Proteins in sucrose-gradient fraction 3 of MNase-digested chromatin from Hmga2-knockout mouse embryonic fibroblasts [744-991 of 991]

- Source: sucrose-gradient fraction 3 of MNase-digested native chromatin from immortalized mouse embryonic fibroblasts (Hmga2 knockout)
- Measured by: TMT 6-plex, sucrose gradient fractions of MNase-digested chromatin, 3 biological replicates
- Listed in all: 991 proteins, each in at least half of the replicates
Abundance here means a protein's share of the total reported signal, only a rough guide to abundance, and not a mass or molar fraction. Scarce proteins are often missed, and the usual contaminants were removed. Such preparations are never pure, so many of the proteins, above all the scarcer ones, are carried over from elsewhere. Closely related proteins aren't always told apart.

rank,gene_name,protein,share (ppm),known_location
744,Vamp3,Vesicle-associated membrane protein 3,64,early endosome membrane and recycling endosome membrane
745,Cul4a,Cullin-4A,63,
746,Usp3,Ubiquitin carboxyl-terminal hydrolase 3,62,nucleus and cytoplasm
747,Gpd2,"Glycerol-3-phosphate dehydrogenase, mitochondrial",62,mitochondrion
748,Tbl3,Transducin beta-like protein 3,62,nucleus and nucleolus
749,Nars1,"Asparagine--tRNA ligase, cytoplasmic",62,cytoplasm
750,Pex14,Peroxisomal membrane protein PEX14,61,peroxisome
751,Snx3,Sorting nexin-3,61,early endosome and cytoplasmic vesicle
752,Cox6b1,Cytochrome c oxidase subunit 6B1,61,mitochondrion
753,Rrp15,RRP15-like protein,61,
754,Uqcrq,Cytochrome b-c1 complex subunit 8,61,mitochondrion
755,Shprh,E3 ubiquitin-protein ligase SHPRH,60,
756,Gna11,Guanine nucleotide-binding protein subunit alpha-11,60,cell membrane and cytoplasm
757,Atp6v0c,V-type proton ATPase 16 kDa proteolipid subunit c,60,cytoplasmic vesicle and clathrin-coated vesicle membrane
758,Yes1,Tyrosine-protein kinase Yes,59,cell membrane and cytoplasm
759,Cdca2,Cell division cycle-associated protein 2,59,nucleus
760,Vps50,Syndetin,59,recycling endosome and membrane
761,Smg1,Serine/threonine-protein kinase SMG1,59,nucleus and cytoplasm
762,Abi2,Abl interactor 2,59,cell projection and lamellipodium
763,Tasor2,Protein TASOR 2,58,
764,Rbbp6,E3 ubiquitin-protein ligase RBBP6,57,nucleus and nucleolus
765,Prrc2a,Protein PRRC2A,57,cytoplasm and nucleus
766,Copz1,Coatomer subunit zeta-1,57,cytoplasm and Golgi
767,Asap1,"Arf-GAP with SH3 domain, ANK repeat and PH domain-containing protein 1",56,cytoplasm and membrane
768,Map4k5,Mitogen-activated protein kinase kinase kinase kinase 5,56,cytoplasm
769,Phc2,Polyhomeotic-like protein 2,56,nucleus
770,Xpc,DNA repair protein complementing XP-C cells homolog,56,nucleus and chromosome
771,Uqcrfs1,"Cytochrome b-c1 complex subunit Rieske, mitochondrial",55,mitochondrion
772,Polr2i,DNA-directed RNA polymerase II subunit RPB9,55,nucleus and nucleolus
773,Sorcs2,VPS10 domain-containing receptor SorCS2,55,cell membrane and cell projection
774,Psmd4,26S proteasome non-ATPase regulatory subunit 4,55,
775,Kpna1,Importin subunit alpha-5,55,cytoplasm and nucleus
776,Armc10,Armadillo repeat-containing protein 10,54,endoplasmic reticulum and mitochondrion
777,Paxip1,PAX-interacting protein 1,54,nucleus and chromosome
778,Wdr77,Methylosome protein WDR77,54,nucleus and cytoplasm
779,Slc38a2,Sodium-coupled neutral amino acid symporter 2,54,cell membrane
780,Arl6ip1,ADP-ribosylation factor-like protein 6-interacting protein 1,54,endomembrane system and endoplasmic reticulum
781,Cox7a2,"Cytochrome c oxidase subunit 7A2, mitochondrial",53,mitochondrion
782,Nop16,Nucleolar protein 16,53,nucleus and nucleolus
783,Creb1,Cyclic AMP-responsive element-binding protein 1,53,nucleus
784,Serf2/Serf1,Small EDRK-rich factor 2,52,
785,Nid1,Nidogen-1,51,secreted and extracellular space
786,Cope,Coatomer subunit epsilon,51,cytoplasm and Golgi
787,Pacs1,Phosphofurin acidic cluster sorting protein 1,51,Golgi
788,Larp4b,La-related protein 4B,50,cytoplasm and cytosol
789,Csrp2,Cysteine and glycine-rich protein 2,50,nucleus
790,Eif6,Eukaryotic translation initiation factor 6,50,cytoplasm and nucleus
791,Yipf4,Protein YIPF4,49,Golgi
792,Rhog,Rho-related GTP-binding protein RhoG,48,cell membrane
793,H2ac21,Histone H2A type 2-B,48,nucleus and chromosome
794,Rreb1,Ras-responsive element-binding protein 1,47,nucleus
795,Cbx8,Chromobox protein homolog 8,46,nucleus and chromosome
796,Isg15,Ubiquitin-like protein ISG15,46,cytoplasm and secreted
797,Eif1a/Eif1ax,Eukaryotic translation initiation factor 1A,46,cytoplasm
798,Ing1,Inhibitor of growth protein 1,46,nucleus
799,Haus5,HAUS augmin-like complex subunit 5,45,cytoplasm and cytoskeleton
800,Kpna6,Importin subunit alpha-7,45,cytoplasm
801,Ckap2,Cytoskeleton-associated protein 2,44,cytoplasm and cytoskeleton
802,Fasn,Fatty acid synthase,44,cytoplasm and melanosome
803,Bap1,Ubiquitin carboxyl-terminal hydrolase BAP1,44,cytoplasm and nucleus
804,Arb2a,Cotranscriptional regulator ARB2A,43,nucleus and cytoplasm
805,Nop14,Nucleolar protein 14,43,nucleus and nucleolus
806,Eloc,Elongin-C,43,nucleus
807,Rala,Ras-related protein Ral-A,43,cell membrane and cleavage furrow
808,Ptrh2,"Peptidyl-tRNA hydrolase 2, mitochondrial",43,mitochondrion
809,Rdh11,Retinol dehydrogenase 11,43,endoplasmic reticulum
810,Fads1,Acyl-CoA (8-3)-desaturase,42,endoplasmic reticulum and mitochondrion
811,Lonp1,"Lon protease homolog, mitochondrial",42,mitochondrion
812,Znf830,Zinc finger protein 830,42,nucleus and chromosome
813,Exoc1,Exocyst complex component 1,41,midbody and midbody ring
814,Msln,Mesothelin,41,cell membrane and Golgi
815,Fam162a,Protein FAM162A,41,mitochondrion
816,Ep300,Histone acetyltransferase p300,41,cytoplasm and nucleus
817,Kif2a,Kinesin-like protein KIF2A,40,cytoplasm and cytoskeleton
818,Cnnm4/Cnnm3,Metal transporter CNNM4,40,cell membrane
819,Eif3j1/Eif3j2,Eukaryotic translation initiation factor 3 subunit J-A,40,cytoplasm
820,Dnajb11,DnaJ homolog subfamily B member 11,40,endoplasmic reticulum
821,Haus7,HAUS augmin-like complex subunit 7,39,cytoplasm and cytoskeleton
822,Spats2,Spermatogenesis-associated serine-rich protein 2,39,cytoplasm
823,Bnc2,Zinc finger protein basonuclin-2,39,nucleus
824,Kif11,Kinesin-like protein KIF11,38,cytoplasm and cytoskeleton
825,Nedd4,E3 ubiquitin-protein ligase NEDD4,38,cytoplasm and nucleus
826,Celf2,CUGBP Elav-like family member 2,38,nucleus and cytoplasm
827,Rybp,RING1 and YY1-binding protein,38,nucleus and cytoplasm
828,Hcfc2,Host cell factor 2,38,cytoplasm and nucleus
829,Htra2,"Serine protease HTRA2, mitochondrial",38,mitochondrion
830,Sub1,Activated RNA polymerase II transcriptional coactivator p15,38,nucleus
831,Nelfcd,Negative elongation factor D,38,nucleus
832,Foxk1,Forkhead box protein K1,37,nucleus and cytoplasm
833,Ftsj3,pre-rRNA 2'-O-ribose RNA methyltransferase FTSJ3,37,nucleus and nucleolus
834,Wdr46,WD repeat-containing protein 46,37,nucleus and nucleolus
835,Nip7,60S ribosome subunit biogenesis protein NIP7 homolog,37,nucleus and nucleolus
836,Golim4,Golgi integral membrane protein 4,36,Golgi and endosome membrane
837,Gtf2h4,General transcription factor IIH subunit 4,36,nucleus
838,Strn3,Striatin-3,36,cytoplasm and membrane
839,Commd5,COMM domain-containing protein 5,35,nucleus and cytoplasm
840,Cirbp,Cold-inducible RNA-binding protein,35,nucleus and nucleoplasm
841,Ccna2,Cyclin-A2,35,nucleus and cytoplasm
842,Vps52,Vacuolar protein sorting-associated protein 52 homolog,35,Golgi and endosome membrane
843,Crybg1,Beta/gamma crystallin 'Greek key' domain-containing protein,34,
844,Ndufa8,NADH dehydrogenase [ubiquinone] 1 alpha subcomplex subunit 8,34,mitochondrion
845,Sacm1l,Phosphatidylinositol-3-phosphatase SAC1,34,endoplasmic reticulum and Golgi
846,Coro1b,Coronin-1B,34,cytoplasm and cytoskeleton
847,LRWD1,Leucine-rich repeat and WD repeat-containing protein 1,33,nucleus and chromosome
848,Pkn2,Serine/threonine-protein kinase N2,33,cytoplasm and nucleus
849,Rps6ka3,Ribosomal protein S6 kinase alpha-3,33,nucleus and cytoplasm
850,1810009A15Rik,Uncharacterized protein C11orf98 homolog,33,
851,Rab35,Ras-related protein Rab-35,33,cell membrane and membrane
852,Myo15a,Unconventional myosin-XV,32,cell projection and stereocilium
853,Prdx4,Peroxiredoxin-4,32,cytoplasm and endoplasmic reticulum
854,Mme,Neprilysin,32,cell membrane
855,Hpcal1,Hippocalcin-like protein 1,32,membrane
856,Jup,Junction plakoglobin,32,cell junction and adherens junction
857,Tsfm,"Elongation factor Ts, mitochondrial",32,mitochondrion
858,Vcam1,Vascular cell adhesion protein 1,31,cell membrane and secreted
859,Ing2,Inhibitor of growth protein 2,31,nucleus
860,Skic2,Superkiller complex protein 2,31,nucleus and cytoplasm
861,Pcgf2,Polycomb group RING finger protein 2,31,nucleus
862,Ndufb10,NADH dehydrogenase [ubiquinone] 1 beta subcomplex subunit 10,30,mitochondrion
863,Rap2c/Rap2a/Rap2b,Ras-related protein Rap-2c,29,cytoplasm and recycling endosome membrane
864,Stx5,Syntaxin-5,29,endoplasmic reticulum and Golgi
865,Timm50,Mitochondrial import inner membrane translocase subunit TIM50,29,mitochondrion
866,Tfam,"Transcription factor A, mitochondrial",29,mitochondrion and nucleus
867,Cops8,COP9 signalosome complex subunit 8,29,cytoplasm and nucleus
868,Setd2,Histone-lysine N-methyltransferase SETD2,29,nucleus and chromosome
869,Sf3b5,Splicing factor 3B subunit 5,28,nucleus
870,Ssr4,Translocon-associated protein subunit delta,28,endoplasmic reticulum
871,Wasf1,Actin-binding protein WASF1,27,cytoplasm and cytoskeleton
872,Degs1,Sphingolipid delta(4)-desaturase DES1,27,mitochondrion and endoplasmic reticulum
873,Cks1b,Cyclin-dependent kinases regulatory subunit 1,26,
874,Nradd,Death domain-containing membrane protein NRADD,26,cell membrane and nucleus
875,Gtf2h1,General transcription factor IIH subunit 1,25,nucleus
876,Cnot9,CCR4-NOT transcription complex subunit 9,25,nucleus and cytoplasm
877,Syf2,Pre-mRNA-splicing factor SYF2,25,nucleus
878,Smg8,Nonsense-mediated mRNA decay factor SMG8,25,
879,Nherf2,Na(+)/H(+) exchange regulatory cofactor NHE-RF2,24,endomembrane system and nucleus
880,Vps51,Vacuolar protein sorting-associated protein 51 homolog,24,Golgi and recycling endosome
881,Noc4l,Nucleolar complex protein 4 homolog,24,nucleus and nucleolus
882,Exoc2,Exocyst complex component 2,24,midbody and midbody ring
883,Sgo2a,Shugoshin 2A,24,nucleus and chromosome
884,Terf1,Telomeric repeat-binding factor 1,24,nucleus and chromosome
885,Sipa1,Signal-induced proliferation-associated protein 1,23,nucleus and cytoplasm
886,Tuba1b/Tuba4a,Tubulin alpha-1B chain,23,cytoplasm and cytoskeleton
887,Exoc6b,Exocyst complex component 6B,22,
888,Emg1,Ribosomal RNA small subunit methyltransferase NEP1,22,nucleus and nucleolus
889,Zbtb33,Transcriptional regulator Kaiso,22,nucleus
890,Irgm1,Immunity-related GTPase family M protein 1,21,Golgi and cell membrane
891,Vps29,Vacuolar protein sorting-associated protein 29,21,cytoplasm and membrane
892,H2-D1/H2-L,"H-2 class I histocompatibility antigen, D-B alpha chain",21,membrane
893,Adarb1,Double-stranded RNA-specific editase 1,20,nucleus and nucleolus
894,Plp2,Proteolipid protein 2,20,membrane
895,Cpt2,"Carnitine O-palmitoyltransferase 2, mitochondrial",20,mitochondrion
896,Cnot2,CCR4-NOT transcription complex subunit 2,19,cytoplasm and nucleus
897,Haus4,HAUS augmin-like complex subunit 4,19,cytoplasm and cytoskeleton
898,Samd9l,Sterile alpha motif domain-containing protein 9-like,19,early endosome and mitochondrion
899,Rpl7l1,Large ribosomal subunit protein uL30-like 1,19,
900,Atp6v1d,V-type proton ATPase subunit D,19,membrane and cytoplasmic vesicle
901,Ddx41,Probable ATP-dependent RNA helicase DDX41,18,nucleus and cytoplasm
902,Baz2a,Bromodomain adjacent to zinc finger domain protein 2A,18,nucleus and nucleolus
903,Bmi1,Polycomb complex protein BMI-1,18,nucleus and cytoplasm
904,Zfpl1,Zinc finger protein-like 1,18,Golgi
905,Aff4,AF4/FMR2 family member 4,18,nucleus and chromosome
906,Atp6v1h,V-type proton ATPase subunit H,18,cytoplasmic vesicle and clathrin-coated vesicle membrane
907,Cul2,Cullin-2,18,nucleus
908,Zfx,Zinc finger autosomal protein,16,
909,Mpp7,MAGUK p55 subfamily member 7,16,membrane and lateral cell membrane
910,Pacsin3,Protein kinase C and casein kinase II substrate protein 3,16,cytoplasm and cell membrane
911,Capns1,Calpain small subunit 1,16,cytoplasm and cell membrane
912,Dmxl1/Dmxl2,DmX-like protein 1,16,
913,Pxdn,Peroxidasin homolog,16,secreted and extracellular space
914,Nudt16l1,Tudor-interacting repair regulator protein,16,nucleus
915,Sp3,Transcription factor Sp3,16,nucleus and pml body
916,Xrn1,5'-3' exoribonuclease 1,15,cytoplasm
917,Hyou1,Hypoxia up-regulated protein 1,15,endoplasmic reticulum
918,Wwp2,NEDD4-like E3 ubiquitin-protein ligase WWP2,15,nucleus
919,Ccdc22,Coiled-coil domain-containing protein 22,15,endosome and cytoplasm
920,Aven,Cell death regulator Aven,14,endomembrane system
921,Col4a2,Collagen alpha-2(IV) chain,14,secreted and extracellular space
922,Pop7,Ribonuclease P protein subunit p20,14,nucleus and nucleolus
923,Reep3,Receptor expression-enhancing protein 3,14,endoplasmic reticulum
924,Pakap,PALM2-AKAP2 fusion protein,14,apical cell membrane
925,Sfxn3,Sideroflexin-3,14,mitochondrion
926,Ccdc93,Coiled-coil domain-containing protein 93,14,early endosome
927,Flot2,Flotillin-2,14,cell membrane and membrane
928,Ndufa7,NADH dehydrogenase [ubiquinone] 1 alpha subcomplex subunit 7,13,mitochondrion
929,Loxl2,Lysyl oxidase homolog 2,13,secreted and extracellular space
930,Zc3h11a,Zinc finger CCCH domain-containing protein 11A,13,nucleus
931,Ywhab,14-3-3 protein beta/alpha,13,cytoplasm and melanosome
932,Cactin,Splicing factor Cactin,13,nucleus and cytoplasm
933,Znf143,Zinc finger protein 143,13,nucleus
934,Bltp3b,Bridge-like lipid transfer protein family member 3B,12,cytoplasm and cytosol
935,Shoc2,Leucine-rich repeat protein SHOC-2,12,cytoplasm and nucleus
936,Washc2,WASH complex subunit 2,12,early endosome membrane and cell membrane
937,Slc16a1,Monocarboxylate transporter 1,12,cell membrane and basolateral cell membrane
938,Kgd4,Alpha-ketoglutarate dehydrogenase component 4,12,mitochondrion
939,Anxa8,Annexin A8,11,
940,Mecom,Histone-lysine N-methyltransferase MECOM,11,nucleus and cytoplasm
941,Kat14,Cysteine-rich protein 2-binding protein,11,nucleus and cytoplasm
942,Znf655,Zinc finger protein 655,11,nucleus
943,Crebbp,Histone lysine acetyltransferase CREBBP,11,cytoplasm and nucleus
944,Pigs,GPI-anchor transamidase component PIGS,11,endoplasmic reticulum
945,Mgat1,"Alpha-1,3-mannosyl-glycoprotein 2-beta-N-acetylglucosaminyltransferase",11,Golgi and cytoplasm
946,Ubr5,E3 ubiquitin-protein ligase UBR5,10,nucleus and cytoplasm
947,Nptn,Neuroplastin,10,cell membrane and postsynaptic density
948,Fosl2,Fos-related antigen 2,10,nucleus
949,Kif4,Chromosome-associated kinesin KIF4,10,nucleus and chromosome
950,Tlk1,Serine/threonine-protein kinase tousled-like 1,10,nucleus
951,Zmat2,Zinc finger matrin-type protein 2,9.8,nucleus
952,Cdk13,Cyclin-dependent kinase 13,9.6,nucleus
953,Ndufa2,NADH dehydrogenase [ubiquinone] 1 alpha subcomplex subunit 2,9.2,mitochondrion
954,Mrpl46,Large ribosomal subunit protein mL46,9.1,mitochondrion
955,Nt5dc2,5'-nucleotidase domain containing 2,9,
956,Ndufa10,"NADH dehydrogenase [ubiquinone] 1 alpha subcomplex subunit 10, mitochondrial",8.9,mitochondrion
957,Clptm1,Putative lipid scramblase CLPTM1,8.7,membrane
958,Eefsec,Selenocysteine-specific elongation factor,8.6,cytoplasm and nucleus
959,Rsrc1,Serine/Arginine-related protein 53,8.6,nucleus and cytoplasm
960,Acsl3/Acsl4,Fatty acid CoA ligase Acsl3,8.3,mitochondrion and peroxisome
961,Dhx38,Pre-mRNA-splicing factor ATP-dependent RNA helicase PRP16,8.1,
962,Dbn1,Drebrin,7.9,cytoplasm and cell projection
963,Tpm4,Tropomyosin alpha-4 chain,7.8,cytoplasm and cytoskeleton
964,Rbm19,Probable RNA-binding protein 19,7.6,nucleus and nucleolus
965,Cebpz,CCAAT/enhancer-binding protein zeta,7,nucleus
966,Qsox2,Sulfhydryl oxidase 2,7,membrane
967,Atf2,Cyclic AMP-dependent transcription factor ATF-2,6.8,nucleus and cytoplasm
968,Rint1,RAD50-interacting protein 1,6.6,cytoplasm and endoplasmic reticulum
969,Mrps16,Small ribosomal subunit protein bS16m,6.6,mitochondrion
970,Kmt2a,Histone-lysine N-methyltransferase 2A,6.6,nucleus
971,Nle1,Notchless protein homolog 1,6.6,nucleus and nucleolus
972,Suclg1,"Succinate--CoA ligase [ADP/GDP-forming] subunit alpha, mitochondrial",6.5,mitochondrion
973,Mga,MAX gene-associated protein,6.2,nucleus
974,Rbms1,"RNA-binding motif, single-stranded-interacting protein 1",6.1,nucleus
975,Pwwp2a,PWWP domain-containing protein 2A,5.9,nucleus
976,Sac3d1,SAC3 domain-containing protein 1,5.9,cytoplasm and cytoskeleton
977,Aebp1,Adipocyte enhancer-binding protein 1,5.6,secreted and cytoplasm
978,Mapre2,Microtubule-associated protein RP/EB family member 2,5.4,cytoplasm and cytoskeleton
979,Cdca7l,Cell division cycle-associated 7-like protein,5.3,cytoplasm and nucleus
980,Dok1,Docking protein 1,5.2,cytoplasm and nucleus
981,Fkbp4,Peptidyl-prolyl cis-trans isomerase FKBP4,4.9,cytoplasm and cytosol
982,Znf865,Zinc finger protein 865,4.8,nucleus
983,Med11,Mediator of RNA polymerase II transcription subunit 11,4.7,nucleus
984,Xpnpep3,Xaa-Pro aminopeptidase 3,4.4,mitochondrion and cytoplasm
985,Nceh1,Neutral cholesterol ester hydrolase 1,3.8,cell membrane and microsome
986,Dhx30,ATP-dependent RNA helicase DHX30,3.6,cytoplasm and mitochondrion
987,Cnot10,CCR4-NOT transcription complex subunit 10,3.2,cytoplasm and nucleus
988,Tmem30a,Cell cycle control protein 50A,3.2,membrane and cell membrane
989,Jak1,Tyrosine-protein kinase JAK1,2.8,endomembrane system
990,Wbp4,WW domain-binding protein 4,2.5,nucleus
991,Zfp869,Zinc finger protein 869,2.5,